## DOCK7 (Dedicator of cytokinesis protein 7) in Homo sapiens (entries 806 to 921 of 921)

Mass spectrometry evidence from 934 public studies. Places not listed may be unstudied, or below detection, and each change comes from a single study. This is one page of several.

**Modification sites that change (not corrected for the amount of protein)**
S24 phosphorylation (Q96N67): okadaic acid vs untreated, in human retinal pigment epithelial cells: 2.9× higher (n=3)
S30 phosphorylation (Q96N67): hypoxia and glucose deprivation vs normoxia and glucose-replete, in human 5637 bladder cancer cells: quantified only in 5637 normoxia (n=3)
S30 phosphorylation (Q96N67): 30 min anti-IgM stimulation vs unstimulated, both with DMSO solvent, in human BL-2 Burkitt lymphoma cells: 1.9× lower (n=2)
S30 phosphorylation (Q96N67): 10% serum (10 min) vs untreated, in human BT-474 cells: 1.6× lower (n=4)
S30 phosphorylation (Q96N67): 10% serum (10 min) vs untreated, in human cardiac myocytes (HCM) in culture: 5.5× lower (n=4)
S30 phosphorylation (Q96N67): 10% serum (10 min) vs untreated, in human DLD-1 cells: 2× lower (n=4)
S30 phosphorylation (Q96N67): 10% serum (10 min) vs untreated, in human HaCaT cells: 2.3× lower (n=4)
S30 phosphorylation (Q96N67): 10% serum (10 min) vs untreated, in human MIA PaCa-2 cells: 4.2× lower (n=4)
S30 phosphorylation (Q96N67): 10% serum (10 min) vs untreated, in human ML-1 cells: 2.8× lower (n=4)
S30 phosphorylation (Q96N67): vvDD-IL2 vaccinia virus infection vs mock, in human PANC-1 pancreatic carcinoma cells: 1.4× lower (n=4)
S30 phosphorylation (Q96N67): okadaic acid vs untreated, in human retinal pigment epithelial cells: 1.4× higher (n=3)
S30 phosphorylation (Q96N67): DYRK1A(WT)-SFB overexpression vs parental, in human RPE-1 retinal pigment epithelial cells: 1.3× higher (n=4)
S30 phosphorylation (Q96N67): LB-100 (4 µM, 12 h) vs untreated, in human SW-480 colorectal adenocarcinoma cells: 1.6× higher (n=4)
S432 phosphorylation (Q96N67): 30 min anti-IgM stimulation vs unstimulated, both with DMSO solvent, in human BL-2 Burkitt lymphoma cells: 1.8× higher (n=2)
S432 phosphorylation (Q96N67): MRTX1257 (24 h) vs DMSO, in human NCI-H358 lung cancer cells: 1.8× lower (n=4)
S432 phosphorylation (Q96N67): okadaic acid vs untreated, in human retinal pigment epithelial cells: 1.3× higher (n=3)
S439 phosphorylation (Q96N67): 10% serum (10 min) vs untreated, in human HaCaT cells: 14× higher (n=4)
S439 phosphorylation (Q96N67): long-term oestrogen deprivation (LTED) vs estradiol-supplemented wild type, in human MCF7 breast cancer cells: 3.5× higher (n=3)
S439 phosphorylation (Q96N67): MRTX1257 (24 h) vs DMSO, in human MIA PaCa-2 pancreatic cancer cells: 1.6× higher (n=4)
S439 phosphorylation (Q96N67): USP7 inhibitor (2 h) vs untreated, in human retinal pigment epithelial cells: 1.3× higher (n=3)
S439 phosphorylation (Q96N67): okadaic acid vs untreated, in human retinal pigment epithelial cells: 1.3× higher (n=3)
S439 phosphorylation (Q96N67): DYRK1B-SFB overexpression (doxycycline, 36 h) vs DYRK1B control line, in human RPE1 epithelial cells: 1.5× higher (n=2)
S439 phosphorylation (Q96N67): SCF (8 min) vs untreated, in human skin-derived mast cells cultured from skin: quantified only in SCF 8 min (n=3)
S439 phosphorylation (Q96N67): SCF (30 min) vs untreated, in human skin-derived mast cells cultured from skin: quantified only in SCF 30 min (n=3)
S439 phosphorylation (Q96N67): SCF (8 min) vs untreated, in human skin-derived mast cells cultured from foreskin tissue: quantified only in SCF 8 min (n=3)
S439 phosphorylation (Q96N67): SCF (30 min) vs untreated, in human skin-derived mast cells cultured from foreskin tissue: quantified only in SCF 30 min (n=3)
S439 and/or S440 phosphorylation (Q96N67): monkeypox virus infection (24 h) vs mock, in human foreskin fibroblast HFF-1 cells: 1.8× higher (n=5)
S440 phosphorylation (Q96N67): DYRK1A(WT)-SFB overexpression vs parental, in human RPE-1 retinal pigment epithelial cells: 1.4× higher (n=4)
S440 phosphorylation (Q96N67): kinase-dead DYRK1A(K188R)-SFB vs wild-type DYRK1A-SFB overexpression, in human RPE-1 retinal pigment epithelial cells: 1.7× lower (n=4)
S452 phosphorylation (Q96N67): 30 min anti-IgM stimulation vs unstimulated, both with DMSO solvent, in human BL-2 Burkitt lymphoma cells: 1.5× higher (n=2)
S452 phosphorylation (Q96N67): VEGFA (25 ng/ml, 15 min) vs untreated, in human coronary artery endothelial cells in culture: 5.8× higher (n=4)
S452 phosphorylation (Q96N67): 10% serum (10 min) vs untreated, in human HaCaT cells: 2.2× higher (n=4)
S452 phosphorylation (Q96N67): Salmonella infection (30 min) vs uninfected, in human HCT116 cells: 2.5× higher (n=3)
S452 phosphorylation (Q96N67): Salmonella infection for 2 h vs 30 min, in human HCT116 cells: 1.6× lower (n=3)
S452 phosphorylation (Q96N67): 10% serum (10 min) vs untreated, in human ML-1 cells: 2.2× higher (n=4)
S625 phosphorylation (Q96N67): 10% serum (10 min) vs untreated, in human HaCaT cells: 15× lower (n=4)
S864 phosphorylation (Q96N67): DYRK1B-SFB overexpression (doxycycline, 36 h) vs DYRK1B control line, in human RPE1 epithelial cells: 4.2× lower (n=2)
S864 phosphorylation (Q96N67): DYRK1A(WT)-SFB overexpression vs parental, in human RPE-1 retinal pigment epithelial cells: 2.5× higher (n=4)
S864 phosphorylation (Q96N67): kinase-dead DYRK1A(K188R)-SFB vs wild-type DYRK1A-SFB overexpression, in human RPE-1 retinal pigment epithelial cells: 2.4× lower (n=4)
S888 phosphorylation (Q96N67): hypoxia and glucose deprivation vs normoxia and glucose-replete, in human 5637 bladder cancer cells: 2.1× higher (n=3)
S888 phosphorylation (Q96N67): 30 min anti-IgM stimulation vs unstimulated, both with DMSO solvent, in human BL-2 Burkitt lymphoma cells: 2.9× higher (n=2)
S888 phosphorylation (Q96N67): 10% serum (10 min) vs untreated, in human cardiac myocytes (HCM) in culture: 2× higher (n=4)
S888 phosphorylation (Q96N67): Salmonella infection (30 min) vs uninfected, in human HCT116 cells: 2.1× higher (n=3)
S888 phosphorylation (Q96N67): monkeypox virus infection (24 h) vs mock, in human foreskin fibroblast HFF-1 cells: 1.6× lower (n=5)
S888 phosphorylation (Q96N67): 10% serum (10 min) vs untreated, in human ML-1 cells: 1.6× higher (n=4)
S888 phosphorylation (Q96N67): okadaic acid vs untreated, in human retinal pigment epithelial cells: 2.4× higher (n=3)
S888 phosphorylation (Q96N67): DYRK1A(WT)-SFB overexpression vs parental, in human RPE-1 retinal pigment epithelial cells: 1.8× higher (n=4)
S888 phosphorylation (Q96N67): kinase-dead DYRK1A(K188R)-SFB vs wild-type DYRK1A-SFB overexpression, in human RPE-1 retinal pigment epithelial cells: 1.8× lower (n=4)
S888 phosphorylation (Q96N67): differentiated adipocytes (solvent) vs preadipocytes, in differentiated human SGBS adipocytes at day 12 vs human SGBS preadipocytes: quantified only in preadipocytes (n=4)
S888 phosphorylation (Q96N67): 4 days vs 0 min of differentiation, in human pluripotent stem cells differentiating into cerebral organoids: 1.7× higher (n=4)
S888 phosphorylation (Q96N67): 8 days vs 0 min of differentiation, in human pluripotent stem cells differentiating into cerebral organoids: 1.8× higher (n=4)
S888 phosphorylation (Q96N67): LB-100 (4 µM, 12 h) vs untreated, in human SW-480 colorectal adenocarcinoma cells: 2.3× higher (n=4)
S894 phosphorylation (Q96N67): 2 µM rosiglitazone vs solvent control, in differentiated human SGBS adipocytes at day 12: 18× higher (n=4)
S896 phosphorylation (Q96N67): 10% serum (10 min) vs untreated, in human cardiac myocytes (HCM) in culture: 2.5× higher (n=4)
S896 phosphorylation (Q96N67): 10% serum (10 min) vs untreated, in human HaCaT cells: 310× higher (n=4)
S896 phosphorylation (Q96N67): 10% serum (10 min) vs untreated, in human ML-1 cells: 39× higher (n=4)
S896 phosphorylation (Q96N67): USP7 inhibitor (2 h) vs untreated, in human retinal pigment epithelial cells: 2.1× lower (n=3)
S896 phosphorylation (Q96N67): USP7 inhibitor (4 h) vs untreated, in human retinal pigment epithelial cells: 2× lower (n=2)
S896 phosphorylation (Q96N67): okadaic acid vs untreated, in human retinal pigment epithelial cells: 2.5× lower (n=3)
S896 phosphorylation (Q96N67): DYRK1B-SFB overexpression (doxycycline, 36 h) vs DYRK1B control line, in human RPE1 epithelial cells: 1.3× lower (n=2)
S896 phosphorylation (Q96N67): SCF (8 min) vs untreated, in human skin-derived mast cells cultured from skin: quantified only in SCF 8 min (n=3)
S896 phosphorylation (Q96N67): SCF (8 min) vs untreated, in human skin-derived mast cells cultured from foreskin tissue: quantified only in SCF 8 min (n=3)
S896 and/or S900 phosphorylation (Q96N67): 2 µM rosiglitazone vs solvent control, in differentiated human SGBS adipocytes at day 12: quantified only in solvent (n=4)
S898 phosphorylation (Q96N67): CT45 siRNA vs control siRNA, untreated, in human 59M ovarian cancer cells: 3.2× higher (n=4)
S898 phosphorylation (Q96N67): SARS-CoV-2 infection (24 h) vs mock, in human A549-ACE2 cells: 4.8× higher (n=3)
S898 phosphorylation (Q96N67): cisplatin for 24 h vs untreated, V5 control cells, in human OVCAR5 ovarian cancer cells: quantified only in V5 cisplatin 24h (n=4)
S898 phosphorylation (Q96N67): 2 µM rosiglitazone vs solvent control, in differentiated human SGBS adipocytes at day 12: 4.5× higher (n=4)
S898 phosphorylation (Q96N67): SCF (8 min) vs untreated, in human skin-derived mast cells cultured from skin: quantified only in SCF 8 min (n=3)
S898 phosphorylation (Q96N67): SCF (8 min) vs untreated, in human skin-derived mast cells cultured from foreskin tissue: quantified only in SCF 8 min (n=3)
S900 phosphorylation (Q96N67): 30 min anti-IgM stimulation vs unstimulated, both with DMSO solvent, in human BL-2 Burkitt lymphoma cells: 1.5× lower (n=2)
S900 phosphorylation (Q96N67): 10% serum (10 min) vs untreated, in human cardiac myocytes (HCM) in culture: 2.2× lower (n=4)
S900 phosphorylation (Q96N67): Salmonella infection (30 min) vs uninfected, in human HCT116 cells: 3× lower (n=3)
S900 phosphorylation (Q96N67): activation for 6 h vs unstimulated, in human Jurkat T cells: 5× lower (n=3)
S900 phosphorylation (Q96N67): lapatinib (24 h) vs DMSO, in human OE19 oesophageal adenocarcinoma cells: 2.1× higher (n=3)
S900 phosphorylation (Q96N67): USP7 inhibitor (2 h) vs untreated, in human retinal pigment epithelial cells: 1.6× lower (n=3)
S900 phosphorylation (Q96N67): USP7 inhibitor (4 h) vs untreated, in human retinal pigment epithelial cells: 1.5× lower (n=2)
S900 phosphorylation (Q96N67): okadaic acid vs untreated, in human retinal pigment epithelial cells: 2.1× lower (n=3)
S900 phosphorylation (Q96N67): DYRK1A(WT)-SFB overexpression vs parental, in human RPE-1 retinal pigment epithelial cells: 1.3× higher (n=4)
S900 phosphorylation (Q96N67): kinase-dead DYRK1A(K188R)-SFB vs wild-type DYRK1A-SFB overexpression, in human RPE-1 retinal pigment epithelial cells: 1.5× lower (n=4)
S900 phosphorylation (Q96N67): SCF (8 min) vs untreated, in human skin-derived mast cells cultured from skin: 2.4× lower (n=3)
S900 phosphorylation (Q96N67): SCF (30 min) vs untreated, in human skin-derived mast cells cultured from skin: 4.4× lower (n=3)
S900 phosphorylation (Q96N67): SCF (8 min) vs untreated, in human skin-derived mast cells cultured from foreskin tissue: 2.4× lower (n=3)
S900 phosphorylation (Q96N67): SCF (30 min) vs untreated, in human skin-derived mast cells cultured from foreskin tissue: 4.4× lower (n=3)
S900 phosphorylation (Q96N67): 4 days vs 0 min of differentiation, in human pluripotent stem cells differentiating into cerebral organoids: 1.4× higher (n=4)
S900 phosphorylation (Q96N67): 8 days vs 0 min of differentiation, in human pluripotent stem cells differentiating into cerebral organoids: 1.4× higher (n=4)
S900 phosphorylation (Q96N67): LB-100 (4 µM, 12 h) vs untreated, in human SW-480 colorectal adenocarcinoma cells: 1.7× lower (n=4)
S900 and/or S910 phosphorylation (Q96N67): brigatinib (2.5 µM, 24 h) vs untreated, in human OVCAR-8 ovarian cancer cells: 1.5× higher (n=3)
S910 phosphorylation (Q96N67): cisplatin for 24 h vs untreated, V5-CT45 cells, in human OVCAR5 ovarian cancer cells: 2.3× higher (n=4)
S910 phosphorylation (Q96N67): vvDD-IL2 vaccinia virus infection vs mock, in human PANC-1 pancreatic carcinoma cells: 1.3× higher (n=4)
S910 phosphorylation (Q96N67): DYRK1A(WT)-SFB overexpression vs parental, in human RPE-1 retinal pigment epithelial cells: 1.4× higher (n=4)
S910 phosphorylation (Q96N67): kinase-dead DYRK1A(K188R)-SFB vs wild-type DYRK1A-SFB overexpression, in human RPE-1 retinal pigment epithelial cells: 1.4× lower (n=4)
S929 phosphorylation (Q96N67): 10% serum (10 min) vs untreated, in human HaCaT cells: 1.8× higher (n=4)
S929 phosphorylation (Q96N67): MRTX1257 (24 h) vs DMSO, in human MIA PaCa-2 pancreatic cancer cells: 1.4× higher (n=4)
S929 phosphorylation (Q96N67): DYRK1B-SFB overexpression (doxycycline, 36 h) vs DYRK1B control line, in human RPE1 epithelial cells: 2× higher (n=2)
S929 phosphorylation (Q96N67): 4 days vs 0 min of differentiation, in human pluripotent stem cells differentiating into cerebral organoids: 2× higher (n=4)
S929 phosphorylation (Q96N67): 8 days vs 0 min of differentiation, in human pluripotent stem cells differentiating into cerebral organoids: 2.1× higher (n=4)
S946 phosphorylation (Q96N67): 10% serum (10 min) vs untreated, in human cardiac myocytes (HCM) in culture: 2.2× lower (n=4)
S946 phosphorylation (Q96N67): 10% serum (10 min) vs untreated, in human ML-1 cells: 3.9× lower (n=4)
S946 phosphorylation (Q96N67): DYRK1A(WT)-SFB overexpression vs parental, in human RPE-1 retinal pigment epithelial cells: 2.7× higher (n=4)
S946 phosphorylation (Q96N67): kinase-dead DYRK1A(K188R)-SFB vs wild-type DYRK1A-SFB overexpression, in human RPE-1 retinal pigment epithelial cells: 2.6× lower (n=4)
S946 phosphorylation (Q96N67): 8 days vs 0 min of differentiation, in human pluripotent stem cells differentiating into cerebral organoids: 1.6× higher (n=4)
S964 phosphorylation (Q96N67): 10% serum (10 min) vs untreated, in human cardiac myocytes (HCM) in culture: 2.6× higher (n=4)
S964 phosphorylation (Q96N67): Salmonella infection (30 min) vs uninfected, in human HCT116 cells: 4.8× higher (n=3)
S964 phosphorylation (Q96N67): Salmonella infection (2 h) vs uninfected, in human HCT116 cells: 2.5× higher (n=3)
S964 phosphorylation (Q96N67): Salmonella infection for 2 h vs 30 min, in human HCT116 cells: 1.8× lower (n=3)
S964 phosphorylation (Q96N67): 10% serum (10 min) vs untreated, in human ML-1 cells: 5.6× higher (n=4)
S970 phosphorylation (Q96N67): okadaic acid vs untreated, in human retinal pigment epithelial cells: 1.5× higher (n=3)
T1385 phosphorylation (Q96N67): 10% serum (10 min) vs untreated, in human cardiac myocytes (HCM) in culture: 1.6× lower (n=4)
T142 phosphorylation (Q96N67): 10% serum (10 min) vs untreated, in human BT-474 cells: 1.6× higher (n=4)
T142 phosphorylation (Q96N67): Prostetin (250 nM, 1 h) vs DMSO, both stimulated with bFGF, in human D425 medulloblastoma cells: 1.8× lower (n=3)
T186 phosphorylation (Q96N67): cisplatin for 24 h vs untreated, V5-CT45 cells, in human OVCAR5 ovarian cancer cells: quantified only in CT45 cisplatin 24h (n=4)
T907 phosphorylation (Q96N67): monkeypox virus infection (24 h) vs mock, in human foreskin fibroblast HFF-1 cells: 1.6× higher (n=5)
T907 phosphorylation (Q96N67): DYRK1A(WT)-SFB overexpression vs parental, in human RPE-1 retinal pigment epithelial cells: 2.1× higher (n=4)
T907 phosphorylation (Q96N67): kinase-dead DYRK1A(K188R)-SFB vs wild-type DYRK1A-SFB overexpression, in human RPE-1 retinal pigment epithelial cells: 1.8× lower (n=4)
T907 phosphorylation (Q96N67): 2 µM rosiglitazone vs solvent control, in differentiated human SGBS adipocytes at day 12: quantified only in solvent (n=4)
T909 phosphorylation (Q96N67): vvDD-IL2 vaccinia virus infection vs mock, in human PANC-1 pancreatic carcinoma cells: 1.8× higher (n=4)